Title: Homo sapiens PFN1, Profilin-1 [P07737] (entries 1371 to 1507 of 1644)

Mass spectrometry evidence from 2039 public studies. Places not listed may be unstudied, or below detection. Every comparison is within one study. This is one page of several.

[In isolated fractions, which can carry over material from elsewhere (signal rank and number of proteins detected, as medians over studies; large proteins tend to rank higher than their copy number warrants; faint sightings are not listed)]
  kidney tubulointerstitium, cellular fraction  no. 580 of 2000 (1 study)
  cerebral cortex, synaptoneurosomes  no. 960 of 5400 (1 study)
  glioblastoma cells, mitochondria-associated membranes  no. 1300 of 7500 (1 study)
  angular gyrus, sarkosyl-insoluble fraction  no. 1300 of 7500 (1 study)
  RPE1 cells, chromatin  no. 1100 of 4600 (1 study)
  K562 cells, mitochondria  no. 900 of 3100 (1 study)
  rhabdomyosarcoma cells, membranes  no. 1200 of 4500 (1 study)

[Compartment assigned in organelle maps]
  cytosol  U2OS cells, HFFF2 cells, SGBS adipocytes, SGBS preadipocytes, THP-1 cells, HaCaT cells, A549 cells
  cytoplasm  MRC-5 cells, fibroblasts, liver, HCT116 cells

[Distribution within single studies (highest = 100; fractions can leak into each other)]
  haematopoietic and lymphoid cancer cell lines 100, kidney cancer cell lines 45, stomach cancer cell lines 43, thyroid cancer cells 41, down to pancreas cancer cell lines 23
  BT-549 cells 100, HCC1937 cells 89, MDA-MB-231 cells 74, SUM185PE cells 68, down to MDA-MB-453 cells 49
  Kupffer cells 100, liver sinusoidal endothelial cells 51, hepatic stellate cells 37, hepatocytes 32
  TOM-1 cells cell surface 100, BV-173 cells cell surface 68, SEM cells cell surface 56, BEL-1 cells cell surface 44, down to RS4;11 cells cell surface 25
  SET-2 cells 100, SD-1 cells 90, OCI-AML2 cells 70, HEL92.1.7 cells 63, down to HL-60 cells 23
  A375 cells 100, SK-MEL-3 cells 83, RPMI-7951 cells 75, SH-4 cells 74, down to G-361 cells 45
  TALL-104 cells 100, CCRF-HSB-2 cells 67, CCRF-SB cells 64, COG-LL-356h cells 60, down to ALL-PO cells 31
  MDA-MB-231 cells extracellular vesicles 100, MCF7 cells extracellular vesicles 53, MDA-MB-453 cells extracellular vesicles 47, ZR-75 cells extracellular vesicles 22
  COR-L24 cells 100, TT cells 68, KYSE-270 cells 52, SU.86.86 cells 44
  foreskin fibroblasts 100, 2102Ep cells 85, embryonic stem cells 48
  HFE cells 100, MKN cells 72, NUGC cells 43
  fractions of trophectoderm stem cells: whole 100, extracellular vesicles 98, nanovesicles 8
  Jurkat cells 100, CAL-33 cells 73, SK-N-AS cells 58, HEK293T cells 33
  vertebra 100, pelvis 56, skull 47
  stromal vascular fraction 100, adipocytes 70, white adipose tissue 43
  RPE1 cells 100, U2OS cells 48, HCT116 cells 41, HEK293T cells 23
  HLF cells 100, Hep3B cells 95, HuH-1 cells 95, SNU-387 cells 89, down to SNU-182 cells 44
  NCI-H2030 cells 100, Jurkat cells 97, NCI-H1975 cells 92, MCF7 cells 88, down to K562 cells 31
  lung cancer cell lines culture medium 100, pancreatic cancer cell lines culture medium 69, cancer-associated fibroblasts culture medium 59, colorectal cancer cell lines culture medium 52
  SW1990 cells 100, PANC-1 cells 97, MIA PaCa-2 cells 91, Panc 10.05 cells 64, down to HPAC cells 29
  RKO cells 100, K562 cells 82, Jurkat cells 71, A549 cells 54, down to HEK293 cells 30
  PH5CM-LTb1 cells 100, HLF cells 97, HuH-1 cells 94, Hep3B cells 93, down to SNU-182 cells 43
  NCI-H23 cells culture medium 100, NCI-H1975 cells culture medium 74, NCI-H1437 cells culture medium 38
  pancreatic stellate cells 100, PANC-1 and stellate cell co-culture 27, PANC-1 cells 26
  ES-2 cells 100, A2780 cells 97, CaOV3 cells 95, KURAMOCHI cells 94, down to NIH:OVCAR-3 cells 41
  bone marrow reticulocytes 100, reticulocytes 5, red blood cells 3
  gastric tumor tissue immune cells 100, gastric tumor stroma 46, gastric tumor tissue 19
  fractions of neural stem cells: cytosol 100, whole 87, nucleus 22
  NOMO-1 cells 100, MOLM-16 cells 76, K562 cells 41
  fractions of HEK293T cells: whole 100, microsomes 82, REEP5-positive ER membrane vesicles 27
  fractions of aorta: whole extract 100, anion exchange late peak 31, anion exchange early peak 29
  fractions of aorta: whole extract 100, heparin cation exchange peak 14, anion exchange late peak 9
  fractions of MDA-MB-231 cells: large extracellular vesicles 100, blebbisomes 97, motile vesicles 83, small extracellular vesicles 37

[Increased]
  human 22Rv1 prostate cancer cells | PeS-9 (4 µM, 48 h) vs DMSO vehicle | 1.9× (n=3)
  human 22Rv1 prostate cancer cells vs human RWPE-1 benign prostate epithelial cells | 22Rv1 prostate cancer cells vs benign RWPE-1 cells, both in MEM | 1.5× (n=3)
  chromatin fraction of human BLaER1 cells | 24 h after induction vs uninduced, both DMSO vehicle | 2.1× (n=3)
  blood plasma fractions of elderly patients after depletion of abundant proteins | activated platelet-rich plasma vs platelet-poor plasma | 23× (n=32)
  blood plasma from adult humans | pulmonary arterial hypertension vs healthy control | 1.7× (n=76)
  low molecular weight protein fraction of human serum | gastric carcinoma after surgery vs healthy controls | 2× (n=13)
  high-abundance-protein-depleted serum from adult humans | COVID-19 patients vs healthy controls | 1.3× (n=7)
  serum of patients undergoing elective major surgery | first postoperative day vs before surgery | 1.6× (n=20)
  serum from human adults | ARDS vs healthy controls | 2.5× (n=5)
  human bone marrow reticulocytes vs human circulating reticulocytes isolated from peripheral blood | bone marrow (immature) reticulocytes vs circulating reticulocytes | 20× (n=4)
  human BT-549 breast cancer cells vs human MCF-10A breast epithelial cells | BT-549 triple-negative breast cancer cells vs non-tumorigenic MCF-10A cells | 1.6× (n=9)
  human BxPC-3 pancreatic ductal adenocarcinoma cells | RS-35d (20 µM, 24 h) vs DMSO vehicle | 1.7× (n=3)
  human Calu-3 cells | SARS-CoV-2 infection (24 h) vs mock | 2.3× (n=3)
  engineered cardiac microtissues from human embryonic stem cell-derived cardiomyocytes and fibroblasts | hESC-macrophage engraftment vs no macrophages, day 3 | 1.7× (n=7)
  chronically stimulated human primary CD8+ T cells expanded in culture | TWS119 (7 µmol/L) vs DMSO | 1.8× (n=3)
  cerebrospinal fluid from human donors | 0.1% blood spike-in vs no blood | 3.8× (n=4)
  cerebrospinal fluid from human donors | 1% blood spike-in vs no blood | 26× (n=4)
  cerebrospinal fluid from human patients | subarachnoid hemorrhage vs control | 2.9× (n=4)
  primary chronic lymphocytic leukemia B cells from peripheral blood of patients, cultured ex vivo | 96 h after BCR stimulation vs before stimulation | 1.7× (n=6)
  conditioned basal media from primary human coronary artery smooth muscle cells | wild-type anastellin (30 µM, 24 h) vs untreated | 1.9× (n=3)
  conditioned basal media from primary human coronary artery smooth muscle cells | L37AY40A mutant anastellin (30 µM, 24 h) vs untreated | 2.1× (n=3)
  conditioned medium of human H1299 leader subpopulation cells vs conditioned medium of human H1299 follower subpopulation cells | leader vs follower subpopulation | 1.9× (n=4)
  secreted proteins in serum-free culture supernatant of primary human dermal fibroblasts | P2 + P5 peptides vs untreated | 2× (n=3)
  human NCI-H1299 lung adenocarcinoma cells | PFN1 overexpression vs empty vector | 2× (n=3)
  crude chromatin fraction of human HEK293 cells | heat shock vs control | 2.8× (n=3)
  crude chromatin fraction of human HEK293 cells | heat shock followed by recovery vs control | 2.6× (n=3)
  urea-soluble insoluble fraction of human HEK293 cells transfected with huntingtin exon 1 constructs | Httex1 72Q vs Httex1 16Q | 9.5× (n=3)
  urea-soluble insoluble fraction of human HEK293 cells transfected with huntingtin exon 1 constructs | Httex1 72Q-GFP vs GFP alone | 8.5× (n=3)
  extracellular vesicles from human HEK-293T cells | TSPAN2 overexpression vs CD63 overexpression | 1.7× (n=3)
  lysosomes purified from human HEK293T cells | LYSET knockout vs wild type | 2.2× (n=3)
  immature hepatocytes (day 16 of differentiation) derived from human embryonic stem cells | HNF4A DNA-binding domain deletion vs wild type, at day 16 | 1.7× (n=4)
  human HL-60 cells | ATRA (10 µM, 72 h) vs no ATRA, wild type | 2× (n=2)
  human HL-60 clone 15 cells | sodium butyrate (0.5 mM, 5 days) vs undifferentiated | 1.6× (n=4)
  human Huh7.5 hepatoma cells transduced with lentivirus | Zika virus infection vs mock, in empty-vector control cells | 2.7× (n=4)
  human Huh7.5 hepatoma cells transduced with lentivirus | dengue virus 2 infection vs mock, in empty-vector control cells | 2.4× (n=5)
  human H9 embryonic stem cell-derived induced neurons at day 12 of differentiation | FAM134C-GFP rescue vs double knockout without rescue | 1.5× (n=3)
  decellularized extracellular matrix deposited by iPSC-derived cardiac fibroblasts | pro-fibrotic conditions (no bFGF, higher seeding density) vs control (bFGF) | 2.2× (n=3)
  human KOLF2.1J iPSCs differentiated into neurons in culture | day 14 of neuronal differentiation vs undifferentiated iPSCs | 2.7× (n=5)
  human KOLF2.1J iPSCs differentiated into neurons in culture | day 21 of neuronal differentiation vs undifferentiated iPSCs | 2× (n=5)
  human KOLF2.1J iPSCs differentiated into neurons in culture | day 28 of neuronal differentiation vs undifferentiated iPSCs | 2× (n=5)
  human K029A melanoma cells | chronic BRAF-inhibitor resistant vs parental, both DMSO-treated | 2.2× (n=3)
  lysosomes isolated by Lyso-IP from human K562 CRISPRi cells (total lysosomal extract) | ATP6V1E1 knockdown vs non-targeting control | 1.9× (n=3)
  kidney organoids differentiated from human induced pluripotent stem cells | day 34 vs day 22 of differentiation | 1.5× (n=3)
  human LNCaP prostate cancer cells vs human RWPE-1 benign prostate epithelial cells | LNCaP prostate cancer cells vs benign RWPE-1 cells, both in MEM | 1.6× (n=3)
  membrane proteins from human lung adenocarcinoma cell lines | CL1-5 cell line vs CL1-0 cell line | 2× (n=3)
  airway cells laser-microdissected from human lung tissue sections | fibrotic uninvolved airways vs non-fibrotic control airways | 1.5× (n=6)
  serum-free culture medium of human MDA-MB-231 breast cancer cells | palbociclib (7 days) vs DMSO | 1.4× (n=3)
  human MDA-MB-435 cells | CPYPP (10 µM, 24 h) vs untreated | 1.7× (n=2)
  WHO grade I meningioma tumour tissue from patients | formalin-fixed paraffin-embedded vs fresh frozen preservation | 1.7× (n=8)
  mitochondria isolated from human MOLM-13 Cas9-expressing leukemia cells | COX4I1 sgRNA vs control sgRNA | 1.4× (n=3)
  surface proteins of human monocyte-derived macrophages differentiated in culture from CD14+ blood monocytes | interferon gamma (M1 polarisation) vs M-CSF-only control | 1.9× (n=2)
  formalin-fixed paraffin-embedded pancreas tissue from people | acinar cell carcinoma vs normal | 1.7× (n=9)
  formalin-fixed paraffin-embedded pancreas tissue from people | pancreatoblastoma vs normal | 2× (n=9)
  formalin-fixed paraffin-embedded pancreas tissue from people | pancreatic ductal adenocarcinoma vs normal | 2.4× (n=9)
  human PC3 prostate cancer cells vs human RWPE-1 benign prostate epithelial cells | PC3 prostate cancer cells vs benign RWPE-1 cells, both in MEM | 2× (n=3)
  human induced pluripotent stem cell-derived retinal pigment epithelium monolayers | 48 h after enzymatic dissociation vs undissociated monolayer | 1.7× (n=3)
  whole saliva of adults aged 55-64 years | periodontitis vs periodontally healthy | 2.1× (n=15)
  full-thickness skin biopsies from leg wounds of healthy older adults | 7 days after wounding vs 1 day after wounding | 1.5× (n=14)
  sonicate fluid from arthroplasty components removed at revision surgery from people | periprosthetic joint infection vs non-infectious arthroplasty failure | 2.6× (n=24)
  human SW620 colorectal adenocarcinoma cells vs human SW480 colorectal adenocarcinoma cells | SW620 vs SW480 cells | 1.4× (n=3)
  laser-microdissected grey matter of temporal cortex from human post-mortem brain | semantic dementia vs non-demented controls | 1.5× (n=22)
  post-mortem middle temporal lobe grey matter from human donors | early-onset Alzheimer's disease vs age-matched cognitively unimpaired younger controls | 2.1× (n=11)
  post-mortem middle temporal lobe grey matter from human donors | late-onset Alzheimer's disease vs age-matched cognitively unimpaired older controls | 1.5× (n=31)
  urine of adult people | CKD stage 3 vs healthy controls | 3.6× (n=6)
  urine of adult people | CKD stage 5 vs healthy controls | 9.6× (n=6)
  urine of adult people | CKD stage 5 vs CKD stage 1 | 8.7× (n=9)
  urine of people in living kidney transplantation | recipients 4 weeks after transplantation vs donors before transplantation | 11× (n=23)
  urine of people in living kidney transplantation | recipients 1 year after transplantation vs donors before transplantation | 7.4× (n=4)
  tissue-engineered human veins | reconditioning with whole blood vs decellularized | 2.4× (n=15)

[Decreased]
  human A1847 ovarian cancer cells | dBET6-resistant vs parental | 2.4× (n=4)
  human A1847 ovarian cancer cells | thalidomide-degrader-resistant vs parental | 2.1× (n=4)
  extracellular vesicles isolated from human amniotic fluid | term vs second trimester gestation | 2.2× (n=6)
  primary human brain astrocytes cultured from healthy cortical tissue | SARS-CoV-2 infection vs mock | 1.4× (n=3)
  primary human brain astrocytes cultured from healthy cortical tissue | HIV-1 and SARS-CoV-2 co-infection vs mock | 1.8× (n=3)
  blood plasma of infants | biliary atresia vs healthy controls | 2.5× (n=9)
  Top14 abundant-protein-depleted blood plasma from adult humans | COVID-19 pneumonia vs healthy donors | 2.7× (n=10)
  blood plasma of children | MIS-C acute stage vs febrile viral infection | 3.6× (n=16)
  human bone marrow-derived mesenchymal stromal cells expanded in culture | adipogenic differentiation (14 days) vs undifferentiated | 2.3× (n=5)
  human cerebral organoids derived from stem cells | day 25 vs day 0 of differentiation | 1.4× (n=4)
  human cerebral organoids derived from stem cells | day 43 vs day 0 of differentiation | 1.5× (n=4)
  human cerebral organoids derived from stem cells | day 70 vs day 0 of differentiation | 1.4× (n=4)
  human cerebral organoids derived from stem cells | day 120 vs day 0 of differentiation | 1.5× (n=4)
  cortical neurons differentiated from human induced pluripotent stem cells vs neural progenitor cells differentiated from human induced pluripotent stem cells | neurons vs neural progenitor cells | 1.6× (n=6)
  10-week cortical organoids differentiated from human induced pluripotent stem cells vs human induced pluripotent stem cells (UCLiOO017-A-1 line) | cortical organoids (IDMA medium) vs undifferentiated iPSCs | 2.7× (n=3)
  10-week cortical organoids differentiated from human induced pluripotent stem cells vs human induced pluripotent stem cells (UCLiOO017-A-1 line) | cortical organoids (BrainPhys medium) vs undifferentiated iPSCs | 2.1× (n=3)
  cultured human cells | STM METTL3 inhibitor vs DMSO | 1.3× (n=4)
  human neural stem cells differentiated in culture for 14 days vs human neural stem cells in culture | 14 days of differentiation (PBS) vs undifferentiated | 1.6× (n=3)
  human neocortex-derived neuroepithelial stem cell cultures | 30 days of differentiation vs undifferentiated stem cells | 3.1× (n=3)
  human neocortex-derived neuroepithelial stem cell cultures | 60 days of differentiation vs undifferentiated stem cells | 3.3× (n=3)
  human neocortex-derived neuroepithelial stem cell cultures | 90 days of differentiation vs undifferentiated stem cells | 2.9× (n=3)
  human neocortex-derived neuroepithelial stem cell cultures | 120 days of differentiation vs undifferentiated stem cells | 3.5× (n=2)
  human hematopoietic stem cells cultured ex vivo | day 11 vs day 7 of culture | 1.7× (n=4)
  human induced pluripotent stem cells undergoing hepatogenic differentiation | day 20 of HC3X differentiation vs day 0 undifferentiated | 1.6× (n=4)
  human HFF-1 foreskin fibroblasts | HCMV infection (72 h) vs mock, in wild-type cells | 1.7× (n=4)
  human HFFF-TERT fibroblasts | MG132 (from 2 h after infection) vs no MG132, in vaccinia virus infection at 12 h | 1.4× (n=3)